## Bacteroides thetaiotaomicron BT_2201 (SusD homolog)

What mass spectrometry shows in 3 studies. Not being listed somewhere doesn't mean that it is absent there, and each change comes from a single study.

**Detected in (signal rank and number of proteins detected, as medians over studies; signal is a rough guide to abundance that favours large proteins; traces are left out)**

cultured cells | #740 of 1500 (1 study)

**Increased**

yeast protein vs glucose as sole carbon source — Bacteroides thetaiotaomicron VPI-5482 cultures in minimal medium — quantified only in Yeast protein (n=3)

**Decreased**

egg-white protein vs yeast protein as sole carbon source — Bacteroides thetaiotaomicron VPI-5482 cultures in minimal medium — quantified only in Yeast protein (n=4)
glucose-6-phosphate dehydrogenase (BT1221) deletion vs wild type — outer membrane vesicles from cultures of Bacteroides thetaiotaomicron VPI-5482 — 1.5x (n=5)